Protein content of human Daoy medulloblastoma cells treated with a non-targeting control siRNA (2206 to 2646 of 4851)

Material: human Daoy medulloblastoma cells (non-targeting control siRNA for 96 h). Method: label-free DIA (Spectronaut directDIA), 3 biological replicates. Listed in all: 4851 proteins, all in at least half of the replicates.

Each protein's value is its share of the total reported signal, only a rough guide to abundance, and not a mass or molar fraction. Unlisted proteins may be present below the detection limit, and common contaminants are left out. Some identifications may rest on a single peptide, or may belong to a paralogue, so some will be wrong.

gene,name,amount (ppm)
COMMD2,COMM domain-containing protein 2,57
DTD1,D-aminoacyl-tRNA deacylase 1,57
CERT1,Ceramide transfer protein,57
MRPL21,Large ribosomal subunit protein bL21m,57
VPS25,Vacuolar protein-sorting-associated protein 25,57
EML1,Echinoderm microtubule-associated protein-like 1,57
BROX,BRO1 domain-containing protein BROX,57
TNKS1BP1,182 kDa tankyrase-1-binding protein,57
UBE2T,Ubiquitin-conjugating enzyme E2 T,57
ELMO2,Engulfment and cell motility protein 2,57
TEX10,Testis-expressed protein 10,57
ATP6V0D1,V-type proton ATPase subunit d 1,56
ALDH1A3,Retinaldehyde dehydrogenase 3,56
LARP4B,La-related protein 4B,56
STK10,Serine/threonine-protein kinase 10,56
SMARCC2,SWI/SNF complex subunit SMARCC2,56
FAHD1,"Oxaloacetate tautomerase FAHD1, mitochondrial",56
C9orf78,Splicing factor C9orf78,56
RAB23,Ras-related protein Rab-23,56
FHIP2A,FHF complex subunit HOOK interacting protein 2A,56
DDX49,Probable ATP-dependent RNA helicase DDX49,56
SETD3,Actin-histidine N-methyltransferase,56
RNASEH2C,Ribonuclease H2 subunit C,56
GTF2B,Transcription initiation factor IIB,56
TRIP12,E3 ubiquitin-protein ligase TRIP12,56
ECI2,Enoyl-CoA delta isomerase 2,56
TST,Thiosulfate sulfurtransferase,56
RABGGTA,Geranylgeranyl transferase type-2 subunit alpha,56
ARL6IP4,ADP-ribosylation factor-like protein 6-interacting protein 4,56
FTO,Alpha-ketoglutarate-dependent dioxygenase FTO,56
FLOT2,Flotillin-2,55
HEATR1,HEAT repeat-containing protein 1,55
EXOSC5,Exosome complex component RRP46,55
MYLK,"Myosin light chain kinase, smooth muscle",55
MACROD1,ADP-ribose glycohydrolase MACROD1,55
NIP7,60S ribosome subunit biogenesis protein NIP7 homolog,55
CLPTM1,Putative lipid scramblase CLPTM1,55
PCOLCE,Procollagen C-endopeptidase enhancer 1,55
GPKOW,G-patch domain and KOW motifs-containing protein,55
BCL7B,B-cell CLL/lymphoma 7 protein family member B,55
DFFA,DNA fragmentation factor subunit alpha,55
PIP4K2C,Phosphatidylinositol 5-phosphate 4-kinase type-2 gamma,55
IWS1,Protein IWS1 homolog,55
GSTZ1,Maleylacetoacetate isomerase,55
YIPF4,Protein YIPF4,55
RIPK1,Receptor-interacting serine/threonine-protein kinase 1,55
NDUFV2,"NADH dehydrogenase [ubiquinone] flavoprotein 2, mitochondrial",55
MRPS22,Small ribosomal subunit protein mS22,55
POLR2C,DNA-directed RNA polymerase II subunit RPB3,55
SNX5,Sorting nexin-5,55
ACOT9,"Acyl-coenzyme A thioesterase 9, mitochondrial",55
GBE1,"1,4-alpha-glucan-branching enzyme",55
MRPS35,Small ribosomal subunit protein mS35,55
KIF2A,Kinesin-like protein KIF2A,55
HIP1,Huntingtin-interacting protein 1,55
STAM2,Signal transducing adapter molecule 2,54
S100A16,Protein S100-A16,54
WRNIP1,ATPase WRNIP1,54
VAPB,Vesicle-associated membrane protein-associated protein B/C,54
TFAM,"Transcription factor A, mitochondrial",54
NDUFB6,NADH dehydrogenase [ubiquinone] 1 beta subcomplex subunit 6,54
THOC2,THO complex subunit 2,54
VIPAS39,Spermatogenesis-defective protein 39 homolog,54
KTI12,Protein KTI12 homolog,54
CRIP2,Cysteine-rich protein 2,54
PPP1R8,Nuclear inhibitor of protein phosphatase 1,54
FAM91A1,Protein FAM91A1,54
SNAP23,Synaptosomal-associated protein 23,54
SH3KBP1,SH3 domain-containing kinase-binding protein 1,54
GLTP,Glycolipid transfer protein,54
XAB2,Pre-mRNA-splicing factor SYF1,54
ASPH,Aspartyl/asparaginyl beta-hydroxylase,54
UBE4B,Ubiquitin conjugation factor E4 B,54
ZNF622,Cytoplasmic 60S subunit biogenesis factor ZNF622,54
NAPG,Gamma-soluble NSF attachment protein,54
STRN,Striatin,54
RABIF,Guanine nucleotide exchange factor MSS4,54
SRRM1,Serine/arginine repetitive matrix protein 1,54
PHPT1,14 kDa phosphohistidine phosphatase,54
CASP3,Caspase-3,54
VPS33B,Vacuolar protein sorting-associated protein 33B,54
OSGEP,tRNA N6-adenosine threonylcarbamoyltransferase,54
MCAM,Cell surface glycoprotein MUC18,54
MRPL4,Large ribosomal subunit protein uL4m,54
YIF1B,Protein YIF1B,54
MRPL45,Large ribosomal subunit protein mL45,53
SPAG9,C-Jun-amino-terminal kinase-interacting protein 4,53
POP1,Ribonucleases P/MRP protein subunit POP1,53
NRBP1,Nuclear receptor-binding protein,53
WLS,Protein wntless homolog,53
BLVRB,Flavin reductase (NADPH),53
QSOX2,Sulfhydryl oxidase 2,53
PYCR2,Pyrroline-5-carboxylate reductase 2,53
DRG2,Developmentally-regulated GTP-binding protein 2,53
MRPL3,Large ribosomal subunit protein uL3m,53
MCRIP1,Mapk-regulated corepressor-interacting protein 1,53
NOC2L,Nucleolar complex protein 2 homolog,53
GGH,Gamma-glutamyl hydrolase,53
NAPRT,Nicotinate phosphoribosyltransferase,53
CPSF1,Cleavage and polyadenylation specificity factor subunit 1,53
PYM1,Partner of Y14 and mago,53
NEDD4L,E3 ubiquitin-protein ligase NEDD4-like,53
RBM28,RNA-binding protein 28,53
STRIP1,Striatin-interacting protein 1,53
LMAN2L,VIP36-like protein,53
PC,"Pyruvate carboxylase, mitochondrial",53
CLPX,"ATP-dependent clpX-like chaperone, mitochondrial",53
DCPS,m7GpppX diphosphatase,53
STUB1,E3 ubiquitin-protein ligase CHIP,53
MX1,Interferon-induced GTP-binding protein Mx1,53
STXBP3,Syntaxin-binding protein 3,53
FBLIM1,Filamin-binding LIM protein 1,53
LIG3,DNA ligase 3,53
ASCC2,Activating signal cointegrator 1 complex subunit 2,53
PPM1F,Protein phosphatase 1F,53
MLLT11,Protein AF1q,53
SLC7A1,High affinity cationic amino acid transporter 1,53
TMEM115,Transmembrane protein 115,53
SPAG7,Sperm-associated antigen 7,53
RPRD1B,Regulation of nuclear pre-mRNA domain-containing protein 1B,53
PSAP,Prosaposin,52
RPF2,Ribosome production factor 2 homolog,52
CHCHD3,MICOS complex subunit MIC19,52
SKIC8,Superkiller complex protein 8,52
CYP1B1,Cytochrome P450 1B1,52
PAPSS1,Bifunctional 3'-phosphoadenosine 5'-phosphosulfate synthase 1,52
DHRS4,Dehydrogenase/reductase SDR family member 4,52
KIF4A,Chromosome-associated kinesin KIF4A,52
RTN3,Reticulon-3,52
IL13RA2,Interleukin-13 receptor subunit alpha-2,52
NDUFA2,NADH dehydrogenase [ubiquinone] 1 alpha subcomplex subunit 2,52
DCTD,Deoxycytidylate deaminase,52
PUM1,Pumilio homolog 1,52
TBCC,Tubulin-specific chaperone C,52
ALDH3A2,Aldehyde dehydrogenase family 3 member A2,52
TTC27,Tetratricopeptide repeat protein 27,52
SIGMAR1,Sigma non-opioid intracellular receptor 1,52
TRMT1,tRNA (guanine(26)-N(2))-dimethyltransferase,52
CWC27,Spliceosome-associated protein CWC27 homolog,52
RPL36A,Large ribosomal subunit protein eL42,52
WDR82,WD repeat-containing protein 82,52
PLD3,5'-3' exonuclease PLD3,52
PDE6D,"Retinal rod rhodopsin-sensitive cGMP 3',5'-cyclic phosphodiesterase subunit delta",52
SAP18,Histone deacetylase complex subunit SAP18,52
PAK4,Serine/threonine-protein kinase PAK 4,52
PAWR,PRKC apoptosis WT1 regulator protein,52
NT5DC2,5'-nucleotidase domain-containing protein 2,52
YRDC,Threonylcarbamoyl-AMP synthase,52
UBE3A,Ubiquitin-protein ligase E3A,51
LGMN,Legumain,51
FNDC3A,Fibronectin type-III domain-containing protein 3A,51
ISY1,Pre-mRNA-splicing factor ISY1 homolog,51
UBA6,Ubiquitin-like modifier-activating enzyme 6,51
RAB34,Ras-related protein Rab-34,51
NFKB1,Nuclear factor NF-kappa-B p105 subunit,51
SMYD5,Protein-lysine N-trimethyltransferase SMYD5,51
RMDN3,Regulator of microtubule dynamics protein 3,51
PPP4R3A,Serine/threonine-protein phosphatase 4 regulatory subunit 3A,51
TTC9C,Tetratricopeptide repeat protein 9C,51
TPP1,Tripeptidyl-peptidase 1,51
EDIL3,EGF-like repeat and discoidin I-like domain-containing protein 3,51
UBE2C,Ubiquitin-conjugating enzyme E2 C,51
TK1,"Thymidine kinase, cytosolic",51
PTPN23,Tyrosine-protein phosphatase non-receptor type 23,51
SCARB2,Lysosome membrane protein 2,51
WIPF2,WAS/WASL-interacting protein family member 2,51
GMPR2,GMP reductase 2,51
GLB1,Beta-galactosidase,51
SP100,Nuclear autoantigen Sp-100,51
SELENOI,Ethanolaminephosphotransferase 1,51
DOCK7,Dedicator of cytokinesis protein 7,51
AKT1S1,Proline-rich AKT1 substrate 1,51
ZC3HC1,Zinc finger C3HC-type protein 1,51
SNX27,Sorting nexin-27,50
TRMT61A,tRNA (adenine(58)-N(1))-methyltransferase catalytic subunit TRMT61A,50
MEA1,Male-enhanced antigen 1,50
FAM120B,Constitutive coactivator of peroxisome proliferator-activated receptor gamma,50
CWF19L1,CWF19-like protein 1,50
HSPA13,Heat shock 70 kDa protein 13,50
PTCD3,Small ribosomal subunit protein mS39,50
MCCC1,"Methylcrotonoyl-CoA carboxylase subunit alpha, mitochondrial",50
COG3,Conserved oligomeric Golgi complex subunit 3,50
FAH,Fumarylacetoacetase,50
TXLNA,Alpha-taxilin,50
DUS3L,tRNA-dihydrouridine(47) synthase [NAD(P)(+)]-like,50
NELFA,Negative elongation factor A,50
MRPL49,Large ribosomal subunit protein mL49,50
LRRFIP1,Leucine-rich repeat flightless-interacting protein 1,50
MRPS2,Small ribosomal subunit protein uS2m,50
LIN7C,Protein lin-7 homolog C,50
DBI,Acyl-CoA-binding protein,50
EMC4,ER membrane protein complex subunit 4,50
AASS,"Alpha-aminoadipic semialdehyde synthase, mitochondrial",50
POLR1A,DNA-directed RNA polymerase I subunit RPA1,50
POLD2,DNA polymerase delta subunit 2,50
MRPL23,Large ribosomal subunit protein uL23m,50
MTMR2,"Phosphatidylinositol-3,5-bisphosphate 3-phosphatase MTMR2",50
GNAQ,Guanine nucleotide-binding protein G(q) subunit alpha,50
PRPS2,Ribose-phosphate pyrophosphokinase 2,50
CHMP1A,Charged multivesicular body protein 1a,50
YME1L1,ATP-dependent zinc metalloprotease YME1L1,50
STAT6,Signal transducer and activator of transcription 6,50
STX5,Syntaxin-5,50
UBFD1,Ubiquitin domain-containing protein UBFD1,50
MTHFD1L,"Monofunctional C1-tetrahydrofolate synthase, mitochondrial",50
SCPEP1,Retinoid-inducible serine carboxypeptidase,50
NAV1,Neuron navigator 1,50
RCL1,RNA 3'-terminal phosphate cyclase-like protein,50
DNAJC3,DnaJ homolog subfamily C member 3,50
COASY,Bifunctional coenzyme A synthase,49
PPP3CB,Serine/threonine-protein phosphatase 2B catalytic subunit beta isoform,49
UBR2,E3 ubiquitin-protein ligase UBR2,49
ARMC10,Armadillo repeat-containing protein 10,49
TOX4,TOX high mobility group box family member 4,49
SRC,Proto-oncogene tyrosine-protein kinase Src,49
PPP6R1,Serine/threonine-protein phosphatase 6 regulatory subunit 1,49
PLCG1,"1-phosphatidylinositol 4,5-bisphosphate phosphodiesterase gamma-1",49
ABR,Active breakpoint cluster region-related protein,49
UGCG,Ceramide glucosyltransferase,49
CHMP3,Charged multivesicular body protein 3,49
TXN2,"Thioredoxin, mitochondrial",49
PPP4R2,Serine/threonine-protein phosphatase 4 regulatory subunit 2,49
MRPL47,Large ribosomal subunit protein uL29m,49
OASL,2'-5'-oligoadenylate synthase-like protein,49
DDRGK1,DDRGK domain-containing protein 1,49
PPIE,Peptidyl-prolyl cis-trans isomerase E,49
ALG2,"Alpha-1,3/1,6-mannosyltransferase ALG2",49
ABHD10,"Palmitoyl-protein thioesterase ABHD10, mitochondrial",49
CCNL1,Cyclin-L1,49
MED15,Mediator of RNA polymerase II transcription subunit 15,49
ZCCHC8,Zinc finger CCHC domain-containing protein 8,49
PVR,Poliovirus receptor,49
BNIP1,Vesicle transport protein SEC20,49
NECAP1,Adaptin ear-binding coat-associated protein 1,49
TUBG1,Tubulin gamma-1 chain,49
CIP2A,Protein CIP2A,49
AFAP1,Actin filament-associated protein 1,49
SMARCE1,SWI/SNF-related matrix-associated actin-dependent regulator of chromatin subfamily E member 1,49
CD2BP2,CD2 antigen cytoplasmic tail-binding protein 2,49
SCD,Stearoyl-CoA desaturase,49
NDUFS5,NADH dehydrogenase [ubiquinone] iron-sulfur protein 5,49
LTN1,E3 ubiquitin-protein ligase listerin,49
MDN1,Midasin,49
STAT3,Signal transducer and activator of transcription 3,49
NDUFA12,NADH dehydrogenase [ubiquinone] 1 alpha subcomplex subunit 12,49
PMVK,Phosphomevalonate kinase,48
FHL3,Four and a half LIM domains protein 3,48
ARL2,ADP-ribosylation factor-like protein 2,48
MSRB3,Methionine-R-sulfoxide reductase B3,48
EXOSC10,Exosome complex component 10,48
HDHD5,Haloacid dehalogenase-like hydrolase domain-containing 5,48
HEBP2,Heme-binding protein 2,48
SLC4A1AP,Kanadaptin,48
AK4,"Adenylate kinase 4, mitochondrial",48
STRBP,Spermatid perinuclear RNA-binding protein,48
CYB5R1,NADH-cytochrome b5 reductase 1,48
ESYT2,Extended synaptotagmin-2,48
GPAA1,GPI-anchor transamidase component GPAA1,48
LARP4,La-related protein 4,48
PPP2R2A,Serine/threonine-protein phosphatase 2A 55 kDa regulatory subunit B alpha isoform,48
MRPS7,Small ribosomal subunit protein uS7m,48
TXNDC9,Thioredoxin domain-containing protein 9,48
RPRD1A,Regulation of nuclear pre-mRNA domain-containing protein 1A,48
UBE2G1,Ubiquitin-conjugating enzyme E2 G1,48
CASP1,Caspase-1,48
SPRYD4,SPRY domain-containing protein 4,48
FNDC3B,Fibronectin type III domain-containing protein 3B,48
UQCRB,Cytochrome b-c1 complex subunit 7,48
STAMBP,STAM-binding protein,48
RMDN1,Regulator of microtubule dynamics protein 1,48
MRPL38,Large ribosomal subunit protein mL38,48
C11orf68,UPF0696 protein C11orf68,48
PPT1,Palmitoyl-protein thioesterase 1,48
IARS2,"Isoleucine--tRNA ligase, mitochondrial",48
CNOT2,CCR4-NOT transcription complex subunit 2,48
POTEKP,Putative beta-actin-like protein 3,48
TRIM25,E3 ubiquitin/ISG15 ligase TRIM25,48
MRI1,Methylthioribose-1-phosphate isomerase,48
WASHC5,WASH complex subunit 5,48
ITGA11,Integrin alpha-11,47
LSM6,U6 snRNA-associated Sm-like protein LSm6,47
RETREG3,Reticulophagy regulator 3,47
TCAF1,TRPM8 channel-associated factor 1,47
MTA1,Metastasis-associated protein MTA1,47
AACS,Acetoacetyl-CoA synthetase,47
DSP,Desmoplakin,47
CDC42BPB,Serine/threonine-protein kinase MRCK beta,47
NUP133,Nuclear pore complex protein Nup133,47
WRAP53,Telomerase Cajal body protein 1,47
ATP6V1D,V-type proton ATPase subunit D,47
RAB8A,Ras-related protein Rab-8A,47
SMPD4,Sphingomyelin phosphodiesterase 4,47
UBL5,Ubiquitin-like protein 5,47
ARFGAP1,ADP-ribosylation factor GTPase-activating protein 1,47
KGD4,Alpha-ketoglutarate dehydrogenase component 4,47
PTBP3,Polypyrimidine tract-binding protein 3,47
GIPC1,PDZ domain-containing protein GIPC1,47
SDAD1,Protein SDA1 homolog,47
MAP2K1,Dual specificity mitogen-activated protein kinase kinase 1,47
CD82,CD82 antigen,47
GGCX,Vitamin K-dependent gamma-carboxylase,47
ENSA,Alpha-endosulfine,47
VPS35L,VPS35 endosomal protein-sorting factor-like,47
MOB1B/MOB1A,MOB kinase activator 1B,47
LIG1,DNA ligase 1,47
GLRX5,"Glutaredoxin-related protein 5, mitochondrial",47
ENPP4,Bis(5'-adenosyl)-triphosphatase ENPP4,47
XPO7,Exportin-7,46
NUBP1,Cytosolic Fe-S cluster assembly factor NUBP1,46
RAI14,Ankycorbin,46
ATG7,Ubiquitin-like modifier-activating enzyme ATG7,46
HBS1L,HBS1-like protein,46
STK39,STE20/SPS1-related proline-alanine-rich protein kinase,46
PRKCI,Protein kinase C iota type,46
YIF1A,Protein YIF1A,46
PPP4C,Serine/threonine-protein phosphatase 4 catalytic subunit,46
TRAPPC4,Trafficking protein particle complex subunit 4,46
DHRS7,Dehydrogenase/reductase SDR family member 7,46
NOL9,Polynucleotide 5'-hydroxyl-kinase NOL9,46
FILIP1L,Filamin A-interacting protein 1-like,46
ANKHD1,Ankyrin repeat and KH domain-containing protein 1,46
DUSP3,Dual specificity protein phosphatase 3,46
SH3BP4,SH3 domain-binding protein 4,46
ASF1A,Histone chaperone ASF1A,46
MRPL12,Large ribosomal subunit protein bL12m,46
NPC2,NPC intracellular cholesterol transporter 2,46
PDHX,"Pyruvate dehydrogenase protein X component, mitochondrial",46
MRPS17,Small ribosomal subunit protein uS17m,46
MGAT2,"Alpha-1,6-mannosyl-glycoprotein 2-beta-N-acetylglucosaminyltransferase",46
LNPEP,Leucyl-cystinyl aminopeptidase,46
S100A13,Protein S100-A13,46
DNAJC9,DnaJ homolog subfamily C member 9,46
GPX4,Phospholipid hydroperoxide glutathione peroxidase GPX4,46
SPTLC1,Serine palmitoyltransferase 1,46
EPS15,Epidermal growth factor receptor substrate 15,45
VPS28,Vacuolar protein sorting-associated protein 28 homolog,45
CRLF3,Cytokine receptor-like factor 3,45
NIFK,MKI67 FHA domain-interacting nucleolar phosphoprotein,45
NCDN,Neurochondrin,45
NSA2,Ribosome biogenesis protein NSA2 homolog,45
POFUT1,GDP-fucose protein O-fucosyltransferase 1,45
MRPL58,Large ribosomal subunit protein mL62,45
SLC25A10,Mitochondrial dicarboxylate carrier,45
LRRC8E,Volume-regulated anion channel subunit LRRC8E,45
GNPDA2,Glucosamine-6-phosphate deaminase 2,45
UBXN4,UBX domain-containing protein 4,45
PSMG3,Proteasome assembly chaperone 3,45
FBXO22,F-box only protein 22,45
NDC1,Nucleoporin NDC1,45
CBFB,Core-binding factor subunit beta,45
SMARCD1,SWI/SNF-related matrix-associated actin-dependent regulator of chromatin subfamily D member 1,45
CD9,CD9 antigen,45
SDF2L1,Stromal cell-derived factor 2-like protein 1,45
DHX57,Putative ATP-dependent RNA helicase DHX57,45
ATM,Serine-protein kinase ATM,45
TRAPPC5,Trafficking protein particle complex subunit 5,45
BPNT2,"Golgi-resident adenosine 3',5'-bisphosphate 3'-phosphatase",45
EMD,Emerin,45
CRIPT,Cysteine-rich PDZ-binding protein,45
MIA3,Transport and Golgi organization protein 1 homolog,45
FNTB,Protein farnesyltransferase subunit beta,44
HS2ST1,Heparan sulfate 2-O-sulfotransferase 1,44
BIN1,Myc box-dependent-interacting protein 1,44
RTF1,RNA polymerase-associated protein RTF1 homolog,44
GTF2E1,General transcription factor IIE subunit 1,44
AFG3L2,Mitochondrial inner membrane m-AAA protease component AFG3L2,44
CPVL,Probable serine carboxypeptidase CPVL,44
PPAT,Amidophosphoribosyltransferase,44
CCZ1B/CCZ1,Vacuolar fusion protein CCZ1 homolog B,44
CNOT9,CCR4-NOT transcription complex subunit 9,44
ACOX1,Peroxisomal acyl-coenzyme A oxidase 1,44
GABPA,GA-binding protein alpha chain,44
FLAD1,FAD synthase,44
WDR70,WD repeat-containing protein 70,44
LSS,Lanosterol synthase,44
IQGAP2,Ras GTPase-activating-like protein IQGAP2,44
RAD21,Double-strand-break repair protein rad21 homolog,44
GMPPA,Mannose-1-phosphate guanylyltransferase regulatory subunit alpha,44
LYSMD2,LysM and putative peptidoglycan-binding domain-containing protein 2,44
TMEM97,Sigma intracellular receptor 2,44
GTF3C1,General transcription factor 3C polypeptide 1,44
PANK3,Pantothenate kinase 3,44
MAPK9,Mitogen-activated protein kinase 9,44
RBM15,RNA-binding protein 15,44
MYO1E,Unconventional myosin-Ie,44
AGPAT1,1-acyl-sn-glycerol-3-phosphate acyltransferase alpha,44
PIN4,Peptidyl-prolyl cis-trans isomerase NIMA-interacting 4,44
NDUFAF3,NADH dehydrogenase [ubiquinone] 1 alpha subcomplex assembly factor 3,44
TACC3,Transforming acidic coiled-coil-containing protein 3,44
UBA5,Ubiquitin-like modifier-activating enzyme 5,43
ASRGL1,Isoaspartyl peptidase/L-asparaginase,43
MFF,Mitochondrial fission factor,43
UBAP2,Ubiquitin-associated protein 2,43
WNK1,Serine/threonine-protein kinase WNK1,43
RNF2,E3 ubiquitin-protein ligase RING2,43
UXT,Protein UXT,43
HTRA2,"Serine protease HTRA2, mitochondrial",43
GPATCH11,G patch domain-containing protein 11,43
MRFAP1,MORF4 family-associated protein 1,43
CLTB,Clathrin light chain B,43
NTPCR,Cancer-related nucleoside-triphosphatase,43
MORF4L1,Mortality factor 4-like protein 1,43
ATR,Serine/threonine-protein kinase ATR,43
SASS6,Spindle assembly abnormal protein 6 homolog,43
MAD1L1,Mitotic spindle assembly checkpoint protein MAD1,43
RPL7L1,Ribosomal protein uL30-like,43
OGFOD1,Prolyl 3-hydroxylase OGFOD1,43
CASP4,Caspase-4,43
SHPK,Sedoheptulokinase,43
UGT1A8,UDP-glucuronosyltransferase 1A8,43
KIF15,Kinesin-like protein KIF15,43
TEX264,Testis-expressed protein 264,43
THG1L,Probable tRNA(His) guanylyltransferase,43
CRYBG1,Beta/gamma crystallin domain-containing protein 1,43
DSG2,Desmoglein-2,43
TOP2A,DNA topoisomerase 2-alpha,43
NELFCD,Negative elongation factor C/D,43
PTRHD1,Putative peptidyl-tRNA hydrolase PTRHD1,43
GEMIN4,Gem-associated protein 4,43
NAA35,"N-alpha-acetyltransferase 35, NatC auxiliary subunit",43
MRPL28,Large ribosomal subunit protein bL28m,43
GOLGA3,Golgin subfamily A member 3,42
RPP40,Ribonuclease P protein subunit p40,42
TOR1AIP2,Torsin-1A-interacting protein 2,42
FBXO7,F-box only protein 7,42
TMTC3,Protein O-mannosyl-transferase TMTC3,42
EXOSC8,Exosome complex component RRP43,42
PSME3IP1,PSME3-interacting protein,42
OTUD6B,Deubiquitinase OTUD6B,42
AIDA,"Axin interactor, dorsalization-associated protein",42
TMED8,Protein TMED8,42
SPART,Spartin,42
PROCR,Endothelial protein C receptor,42
EEFSEC,Selenocysteine-specific elongation factor,42
DYNLT1,Dynein light chain Tctex-type 1,42
GOLIM4,Golgi integral membrane protein 4,42
COPS7B,COP9 signalosome complex subunit 7b,42
SHC1,SHC-transforming protein 1,42
YIPF3,Protein YIPF3,42
ZC3H11A,Zinc finger CCCH domain-containing protein 11A,42
NUB1,NEDD8 ultimate buster 1,42